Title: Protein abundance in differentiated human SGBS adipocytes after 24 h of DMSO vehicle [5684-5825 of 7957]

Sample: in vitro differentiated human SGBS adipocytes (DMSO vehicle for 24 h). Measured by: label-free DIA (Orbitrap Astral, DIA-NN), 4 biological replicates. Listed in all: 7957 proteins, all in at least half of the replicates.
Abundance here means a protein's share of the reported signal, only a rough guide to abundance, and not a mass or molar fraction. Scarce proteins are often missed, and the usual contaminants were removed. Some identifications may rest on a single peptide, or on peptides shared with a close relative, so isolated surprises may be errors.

{"rank": 5684, "gene": "PIGX", "name": "GPI alpha-1,4-mannosyltransferase I, stabilizing subunit", "abundance (ppm)": 2.8, "seen in": "4/4"}
{"rank": 5685, "gene": "LSM1", "name": "U6 snRNA-associated Sm-like protein LSm1", "abundance (ppm)": 2.8, "seen in": "4/4"}
{"rank": 5686, "gene": "RFC3", "name": "Replication factor C subunit 3", "abundance (ppm)": 2.8, "seen in": "4/4"}
{"rank": 5687, "gene": "ATP6AP1L", "name": "V-type proton ATPase subunit S1-like protein", "abundance (ppm)": 2.8, "seen in": "3/4"}
{"rank": 5688, "gene": "IRAK4", "name": "Interleukin-1 receptor-associated kinase 4", "abundance (ppm)": 2.8, "seen in": "4/4"}
{"rank": 5689, "gene": "APOBEC3C", "name": "DNA dC->dU-editing enzyme APOBEC-3C", "abundance (ppm)": 2.8, "seen in": "4/4"}
{"rank": 5690, "gene": "TMA16", "name": "Translation machinery-associated protein 16", "abundance (ppm)": 2.8, "seen in": "4/4"}
{"rank": 5691, "gene": "MAP3K2", "name": "Mitogen-activated protein kinase kinase kinase 2", "abundance (ppm)": 2.8, "seen in": "4/4"}
{"rank": 5692, "gene": "TIMP2", "name": "Metalloproteinase inhibitor 2", "abundance (ppm)": 2.7, "seen in": "4/4"}
{"rank": 5693, "gene": "MRAP", "name": "Melanocortin-2 receptor accessory protein", "abundance (ppm)": 2.7, "seen in": "4/4"}
{"rank": 5694, "gene": "CSNK1G1", "name": "Casein kinase I isoform gamma-1", "abundance (ppm)": 2.7, "seen in": "4/4"}
{"rank": 5695, "gene": "DUS1L", "name": "tRNA-dihydrouridine(16/17) synthase [NAD(P)(+)]-like", "abundance (ppm)": 2.7, "seen in": "4/4"}
{"rank": 5696, "gene": "SMIM12", "name": "Small integral membrane protein 12", "abundance (ppm)": 2.7, "seen in": "4/4"}
{"rank": 5697, "gene": "TGFBR3", "name": "Transforming growth factor beta receptor type 3", "abundance (ppm)": 2.7, "seen in": "4/4"}
{"rank": 5698, "gene": "GALNT11", "name": "Polypeptide N-acetylgalactosaminyltransferase 11", "abundance (ppm)": 2.7, "seen in": "4/4"}
{"rank": 5699, "gene": "CTU1", "name": "Cytoplasmic tRNA 2-thiolation protein 1", "abundance (ppm)": 2.7, "seen in": "4/4"}
{"rank": 5700, "gene": "CIAO3", "name": "Cytosolic iron-sulfur assembly component 3", "abundance (ppm)": 2.7, "seen in": "4/4"}
{"rank": 5701, "gene": "CCDC88A", "name": "Girdin", "abundance (ppm)": 2.7, "seen in": "4/4"}
{"rank": 5702, "gene": "AKAP5", "name": "A-kinase anchor protein 5", "abundance (ppm)": 2.7, "seen in": "4/4"}
{"rank": 5703, "gene": "KIRREL1", "name": "Kin of IRRE-like protein 1", "abundance (ppm)": 2.7, "seen in": "4/4"}
{"rank": 5704, "gene": "MEPCE", "name": "7SK snRNA methylphosphate capping enzyme", "abundance (ppm)": 2.7, "seen in": "4/4"}
{"rank": 5705, "gene": "C18orf21", "name": "UPF0711 protein C18orf21", "abundance (ppm)": 2.7, "seen in": "4/4"}
{"rank": 5706, "gene": "NDC1", "name": "Nucleoporin NDC1", "abundance (ppm)": 2.7, "seen in": "4/4"}
{"rank": 5707, "gene": "ADAMTS15", "name": "A disintegrin and metalloproteinase with thrombospondin motifs 15", "abundance (ppm)": 2.7, "seen in": "4/4"}
{"rank": 5708, "gene": "GSTA2/GSTA1", "name": "Glutathione S-transferase A2", "abundance (ppm)": 2.7, "seen in": "4/4"}
{"rank": 5709, "gene": "NR1H3", "name": "Oxysterols receptor LXR-alpha", "abundance (ppm)": 2.7, "seen in": "4/4"}
{"rank": 5710, "gene": "USP38", "name": "Ubiquitin carboxyl-terminal hydrolase 38", "abundance (ppm)": 2.7, "seen in": "3/4"}
{"rank": 5711, "gene": "GNA14", "name": "Guanine nucleotide-binding protein subunit alpha-14", "abundance (ppm)": 2.7, "seen in": "3/4"}
{"rank": 5712, "gene": "MAPKAPK3", "name": "MAP kinase-activated protein kinase 3", "abundance (ppm)": 2.7, "seen in": "4/4"}
{"rank": 5713, "gene": "BCL2", "name": "Apoptosis regulator Bcl-2", "abundance (ppm)": 2.7, "seen in": "4/4"}
{"rank": 5714, "gene": "SYDE1", "name": "Rho GTPase-activating protein SYDE1", "abundance (ppm)": 2.7, "seen in": "4/4"}
{"rank": 5715, "gene": "LZTR1", "name": "Leucine-zipper-like transcriptional regulator 1", "abundance (ppm)": 2.7, "seen in": "4/4"}
{"rank": 5716, "gene": "FBXO42", "name": "F-box only protein 42", "abundance (ppm)": 2.7, "seen in": "4/4"}
{"rank": 5717, "gene": "HIF1AN", "name": "Hypoxia-inducible factor 1-alpha inhibitor", "abundance (ppm)": 2.7, "seen in": "4/4"}
{"rank": 5718, "gene": "MSRB3", "name": "Methionine-R-sulfoxide reductase B3", "abundance (ppm)": 2.7, "seen in": "4/4"}
{"rank": 5719, "gene": "ZNF598", "name": "E3 ubiquitin-protein ligase ZNF598", "abundance (ppm)": 2.7, "seen in": "4/4"}
{"rank": 5720, "gene": "CCS", "name": "Copper chaperone for superoxide dismutase", "abundance (ppm)": 2.7, "seen in": "4/4"}
{"rank": 5721, "gene": "VPS37B", "name": "Vacuolar protein sorting-associated protein 37B", "abundance (ppm)": 2.7, "seen in": "4/4"}
{"rank": 5722, "gene": "SASH1", "name": "SAM and SH3 domain-containing protein 1", "abundance (ppm)": 2.7, "seen in": "4/4"}
{"rank": 5723, "gene": "IFIT1", "name": "Antiviral innate immune response effector IFIT1", "abundance (ppm)": 2.7, "seen in": "4/4"}
{"rank": 5724, "gene": "CHUK", "name": "Inhibitor of nuclear factor kappa-B kinase subunit alpha", "abundance (ppm)": 2.7, "seen in": "4/4"}
{"rank": 5725, "gene": "GSE1", "name": "Genetic suppressor element 1", "abundance (ppm)": 2.7, "seen in": "4/4"}
{"rank": 5726, "gene": "SH3BP1", "name": "SH3 domain-binding protein 1", "abundance (ppm)": 2.7, "seen in": "4/4"}
{"rank": 5727, "gene": "XRCC1", "name": "DNA repair protein XRCC1", "abundance (ppm)": 2.7, "seen in": "4/4"}
{"rank": 5728, "gene": "ANKRD13C", "name": "Ankyrin repeat domain-containing protein 13C", "abundance (ppm)": 2.7, "seen in": "3/4"}
{"rank": 5729, "gene": "EGLN1", "name": "Egl nine homolog 1", "abundance (ppm)": 2.7, "seen in": "4/4"}
{"rank": 5730, "gene": "RTF1", "name": "RNA polymerase-associated protein RTF1 homolog", "abundance (ppm)": 2.7, "seen in": "4/4"}
{"rank": 5731, "gene": "MACROH2A2", "name": "Core histone macro-H2A.2", "abundance (ppm)": 2.7, "seen in": "4/4"}
{"rank": 5732, "gene": "DPCD", "name": "Protein DPCD", "abundance (ppm)": 2.7, "seen in": "4/4"}
{"rank": 5733, "gene": "KIAA0319L", "name": "Dyslexia-associated protein KIAA0319-like protein", "abundance (ppm)": 2.7, "seen in": "4/4"}
{"rank": 5734, "gene": "UBAC1", "name": "Ubiquitin-associated domain-containing protein 1", "abundance (ppm)": 2.6, "seen in": "4/4"}
{"rank": 5735, "gene": "SYAP1", "name": "Synapse-associated protein 1", "abundance (ppm)": 2.6, "seen in": "4/4"}
{"rank": 5736, "gene": "DHX32", "name": "Putative pre-mRNA-splicing factor ATP-dependent RNA helicase DHX32", "abundance (ppm)": 2.6, "seen in": "4/4"}
{"rank": 5737, "gene": "STEAP1", "name": "STEAP1 protein", "abundance (ppm)": 2.6, "seen in": "4/4"}
{"rank": 5738, "gene": "SLC7A11", "name": "Cystine/glutamate transporter", "abundance (ppm)": 2.6, "seen in": "4/4"}
{"rank": 5739, "gene": "SLC35A1", "name": "CMP-sialic acid transporter", "abundance (ppm)": 2.6, "seen in": "4/4"}
{"rank": 5740, "gene": "Mgu", "name": "Uroporphyrinogen-III synthase", "abundance (ppm)": 2.6, "seen in": "4/4"}
{"rank": 5741, "gene": "SFXN2", "name": "Sideroflexin-2", "abundance (ppm)": 2.6, "seen in": "4/4"}
{"rank": 5742, "gene": "COL11A1", "name": "Collagen alpha-1(XI) chain", "abundance (ppm)": 2.6, "seen in": "4/4"}
{"rank": 5743, "gene": "AP4M1", "name": "AP-4 complex subunit mu-1", "abundance (ppm)": 2.6, "seen in": "4/4"}
{"rank": 5744, "gene": "RBKS", "name": "Ribokinase", "abundance (ppm)": 2.6, "seen in": "4/4"}
{"rank": 5745, "gene": "GFAP", "name": "Glial fibrillary acidic protein", "abundance (ppm)": 2.6, "seen in": "4/4"}
{"rank": 5746, "gene": "FAM219B", "name": "Protein FAM219B", "abundance (ppm)": 2.6, "seen in": "4/4"}
{"rank": 5747, "gene": "TMT1B", "name": "Thiol S-methyltransferase TMT1B", "abundance (ppm)": 2.6, "seen in": "4/4"}
{"rank": 5748, "gene": "NFIA", "name": "Nuclear factor 1 A-type", "abundance (ppm)": 2.6, "seen in": "4/4"}
{"rank": 5749, "gene": "LCLAT1", "name": "Lysocardiolipin acyltransferase 1", "abundance (ppm)": 2.6, "seen in": "4/4"}
{"rank": 5750, "gene": "RPL7L1", "name": "Ribosomal protein uL30-like", "abundance (ppm)": 2.6, "seen in": "4/4"}
{"rank": 5751, "gene": "LIN7A", "name": "Protein lin-7 homolog A", "abundance (ppm)": 2.6, "seen in": "4/4"}
{"rank": 5752, "gene": "MORF4L1", "name": "Mortality factor 4-like protein 1", "abundance (ppm)": 2.6, "seen in": "4/4"}
{"rank": 5753, "gene": "NAA40", "name": "N-alpha-acetyltransferase 40", "abundance (ppm)": 2.6, "seen in": "4/4"}
{"rank": 5754, "gene": "ANXA3", "name": "Annexin A3", "abundance (ppm)": 2.6, "seen in": "4/4"}
{"rank": 5755, "gene": "KRIT1", "name": "Krev interaction trapped protein 1", "abundance (ppm)": 2.6, "seen in": "4/4"}
{"rank": 5756, "gene": "MRGPRF", "name": "Mas-related G-protein coupled receptor member F", "abundance (ppm)": 2.6, "seen in": "4/4"}
{"rank": 5757, "gene": "DIPK2A", "name": "Divergent protein kinase domain 2A", "abundance (ppm)": 2.6, "seen in": "4/4"}
{"rank": 5758, "gene": "POLR2K", "name": "DNA-directed RNA polymerases I, II, and III subunit RPABC4", "abundance (ppm)": 2.6, "seen in": "4/4"}
{"rank": 5759, "gene": "MFSD9", "name": "Major facilitator superfamily domain-containing protein 9", "abundance (ppm)": 2.6, "seen in": "4/4"}
{"rank": 5760, "gene": "CDC26", "name": "Anaphase-promoting complex subunit CDC26", "abundance (ppm)": 2.6, "seen in": "4/4"}
{"rank": 5761, "gene": "GRAMD4", "name": "GRAM domain-containing protein 4", "abundance (ppm)": 2.6, "seen in": "4/4"}
{"rank": 5762, "gene": "PTPRS", "name": "Receptor-type tyrosine-protein phosphatase S", "abundance (ppm)": 2.6, "seen in": "4/4"}
{"rank": 5763, "gene": "MACROH2A1", "name": "Core histone macro-H2A.1", "abundance (ppm)": 2.6, "seen in": "3/4"}
{"rank": 5764, "gene": "LPCAT2", "name": "Lysophosphatidylcholine acyltransferase 2", "abundance (ppm)": 2.6, "seen in": "4/4"}
{"rank": 5765, "gene": "ERCC2", "name": "General transcription and DNA repair factor IIH helicase subunit XPD", "abundance (ppm)": 2.6, "seen in": "4/4"}
{"rank": 5766, "gene": "FAM151A", "name": "Protein FAM151A", "abundance (ppm)": 2.6, "seen in": "4/4"}
{"rank": 5767, "gene": "DPM3", "name": "Dolichol-phosphate mannosyltransferase subunit 3", "abundance (ppm)": 2.6, "seen in": "4/4"}
{"rank": 5768, "gene": "CIC", "name": "Protein capicua homolog", "abundance (ppm)": 2.6, "seen in": "4/4"}
{"rank": 5769, "gene": "KLHL9", "name": "Kelch-like protein 9", "abundance (ppm)": 2.6, "seen in": "4/4"}
{"rank": 5770, "gene": "EPHA4", "name": "Ephrin type-A receptor 4", "abundance (ppm)": 2.6, "seen in": "4/4"}
{"rank": 5771, "gene": "VIRMA", "name": "Protein virilizer homolog", "abundance (ppm)": 2.6, "seen in": "4/4"}
{"rank": 5772, "gene": "NOP14", "name": "Nucleolar protein 14", "abundance (ppm)": 2.6, "seen in": "4/4"}
{"rank": 5773, "gene": "FHIT", "name": "Bis(5'-adenosyl)-triphosphatase", "abundance (ppm)": 2.6, "seen in": "4/4"}
{"rank": 5774, "gene": "FUT8", "name": "Alpha-(1,6)-fucosyltransferase", "abundance (ppm)": 2.6, "seen in": "4/4"}
{"rank": 5775, "gene": "EMG1", "name": "Ribosomal RNA small subunit methyltransferase NEP1", "abundance (ppm)": 2.6, "seen in": "4/4"}
{"rank": 5776, "gene": "RIGI", "name": "Antiviral innate immune response receptor RIG-I", "abundance (ppm)": 2.5, "seen in": "4/4"}
{"rank": 5777, "gene": "AGFG2", "name": "Arf-GAP domain and FG repeat-containing protein 2", "abundance (ppm)": 2.5, "seen in": "4/4"}
{"rank": 5778, "gene": "ZFP36L2", "name": "mRNA decay activator protein ZFP36L2", "abundance (ppm)": 2.5, "seen in": "4/4"}
{"rank": 5779, "gene": "MCMBP", "name": "Mini-chromosome maintenance complex-binding protein", "abundance (ppm)": 2.5, "seen in": "4/4"}
{"rank": 5780, "gene": "FCN1", "name": "Ficolin-1", "abundance (ppm)": 2.5, "seen in": "4/4"}
{"rank": 5781, "gene": "WAC", "name": "WW domain-containing adapter protein with coiled-coil", "abundance (ppm)": 2.5, "seen in": "4/4"}
{"rank": 5782, "gene": "XYLT2", "name": "Xylosyltransferase 2", "abundance (ppm)": 2.5, "seen in": "4/4"}
{"rank": 5783, "gene": "HCFC2", "name": "Host cell factor 2", "abundance (ppm)": 2.5, "seen in": "4/4"}
{"rank": 5784, "gene": "DOK1", "name": "Docking protein 1", "abundance (ppm)": 2.5, "seen in": "4/4"}
{"rank": 5785, "gene": "NOL11", "name": "Nucleolar protein 11", "abundance (ppm)": 2.5, "seen in": "3/4"}
{"rank": 5786, "gene": "PDGFRA", "name": "Platelet-derived growth factor receptor alpha", "abundance (ppm)": 2.5, "seen in": "4/4"}
{"rank": 5787, "gene": "SLC35B3", "name": "Adenosine 3'-phospho 5'-phosphosulfate transporter 2", "abundance (ppm)": 2.5, "seen in": "4/4"}
{"rank": 5788, "gene": "PTCD1", "name": "Pentatricopeptide repeat-containing protein 1, mitochondrial", "abundance (ppm)": 2.5, "seen in": "4/4"}
{"rank": 5789, "gene": "CLK3", "name": "Dual specificity protein kinase CLK3", "abundance (ppm)": 2.5, "seen in": "4/4"}
{"rank": 5790, "gene": "CD58", "name": "Lymphocyte function-associated antigen 3", "abundance (ppm)": 2.5, "seen in": "4/4"}
{"rank": 5791, "gene": "HMG20B", "name": "SWI/SNF-related matrix-associated actin-dependent regulator of chromatin subfamily E member 1-related", "abundance (ppm)": 2.5, "seen in": "3/4"}
{"rank": 5792, "gene": "RNF185", "name": "E3 ubiquitin-protein ligase RNF185", "abundance (ppm)": 2.5, "seen in": "4/4"}
{"rank": 5793, "gene": "AMBRA1", "name": "Activating molecule in BECN1-regulated autophagy protein 1", "abundance (ppm)": 2.5, "seen in": "4/4"}
{"rank": 5794, "gene": "FZD7", "name": "Frizzled-7", "abundance (ppm)": 2.5, "seen in": "4/4"}
{"rank": 5795, "gene": "GLRX5", "name": "Glutaredoxin-related protein 5, mitochondrial", "abundance (ppm)": 2.5, "seen in": "4/4"}
{"rank": 5796, "gene": "SERF2", "name": "Small EDRK-rich factor 2", "abundance (ppm)": 2.5, "seen in": "4/4"}
{"rank": 5797, "gene": "USP13", "name": "Ubiquitin carboxyl-terminal hydrolase 13", "abundance (ppm)": 2.5, "seen in": "4/4"}
{"rank": 5798, "gene": "CCDC69", "name": "Coiled-coil domain-containing protein 69", "abundance (ppm)": 2.5, "seen in": "4/4"}
{"rank": 5799, "gene": "AKAP8", "name": "A-kinase anchor protein 8", "abundance (ppm)": 2.5, "seen in": "4/4"}
{"rank": 5800, "gene": "UPRT", "name": "Uracil phosphoribosyltransferase homolog", "abundance (ppm)": 2.5, "seen in": "4/4"}
{"rank": 5801, "gene": "FBXO6", "name": "F-box only protein 6", "abundance (ppm)": 2.5, "seen in": "4/4"}
{"rank": 5802, "gene": "ADAMTS4", "name": "A disintegrin and metalloproteinase with thrombospondin motifs 4", "abundance (ppm)": 2.5, "seen in": "4/4"}
{"rank": 5803, "gene": "BCL7C", "name": "B-cell CLL/lymphoma 7 protein family member C", "abundance (ppm)": 2.5, "seen in": "4/4"}
{"rank": 5804, "gene": "ST7", "name": "Suppressor of tumorigenicity 7 protein", "abundance (ppm)": 2.5, "seen in": "4/4"}
{"rank": 5805, "gene": "CNOT11", "name": "CCR4-NOT transcription complex subunit 11", "abundance (ppm)": 2.5, "seen in": "4/4"}
{"rank": 5806, "gene": "AP4S1", "name": "AP-4 complex subunit sigma-1", "abundance (ppm)": 2.5, "seen in": "4/4"}
{"rank": 5807, "gene": "ANKRD50", "name": "Ankyrin repeat domain-containing protein 50", "abundance (ppm)": 2.5, "seen in": "4/4"}
{"rank": 5808, "gene": "ZNFX1", "name": "NFX1-type zinc finger-containing protein 1", "abundance (ppm)": 2.5, "seen in": "4/4"}
{"rank": 5809, "gene": "MFSD12", "name": "Major facilitator superfamily domain-containing protein 12", "abundance (ppm)": 2.5, "seen in": "4/4"}
{"rank": 5810, "gene": "PPP1R11", "name": "E3 ubiquitin-protein ligase PPP1R11", "abundance (ppm)": 2.5, "seen in": "4/4"}
{"rank": 5811, "gene": "PTAR1", "name": "Protein prenyltransferase alpha subunit repeat-containing protein 1", "abundance (ppm)": 2.5, "seen in": "4/4"}
{"rank": 5812, "gene": "UQCRH", "name": "Cytochrome b-c1 complex subunit 6, mitochondrial", "abundance (ppm)": 2.5, "seen in": "4/4"}
{"rank": 5813, "gene": "COMMD9", "name": "COMM domain-containing protein 9", "abundance (ppm)": 2.5, "seen in": "3/4"}
{"rank": 5814, "gene": "ACSL6", "name": "Long-chain-fatty-acid--CoA ligase 6", "abundance (ppm)": 2.5, "seen in": "4/4"}
{"rank": 5815, "gene": "SPTY2D1", "name": "Protein SPT2 homolog", "abundance (ppm)": 2.5, "seen in": "4/4"}
{"rank": 5816, "gene": "TRMT2A", "name": "tRNA (uracil-5-)-methyltransferase homolog A", "abundance (ppm)": 2.4, "seen in": "4/4"}
{"rank": 5817, "gene": "RGS3", "name": "Regulator of G-protein signaling 3", "abundance (ppm)": 2.4, "seen in": "4/4"}
{"rank": 5818, "gene": "GTF2H3", "name": "General transcription factor IIH subunit 3", "abundance (ppm)": 2.4, "seen in": "4/4"}
{"rank": 5819, "gene": "KLHDC3", "name": "Kelch domain-containing protein 3", "abundance (ppm)": 2.4, "seen in": "4/4"}
{"rank": 5820, "gene": "WWP1", "name": "NEDD4-like E3 ubiquitin-protein ligase WWP1", "abundance (ppm)": 2.4, "seen in": "4/4"}
{"rank": 5821, "gene": "ACCS", "name": "1-aminocyclopropane-1-carboxylate synthase-like protein 1", "abundance (ppm)": 2.4, "seen in": "4/4"}
{"rank": 5822, "gene": "RTN2", "name": "Reticulon-2", "abundance (ppm)": 2.4, "seen in": "4/4"}
{"rank": 5823, "gene": "USP32", "name": "Ubiquitin carboxyl-terminal hydrolase 32", "abundance (ppm)": 2.4, "seen in": "4/4"}
{"rank": 5824, "gene": "NR2C2AP", "name": "Nuclear receptor 2C2-associated protein", "abundance (ppm)": 2.4, "seen in": "3/4"}
{"rank": 5825, "gene": "PWWP2B", "name": "PWWP domain-containing protein 2B", "abundance (ppm)": 2.4, "seen in": "4/4"}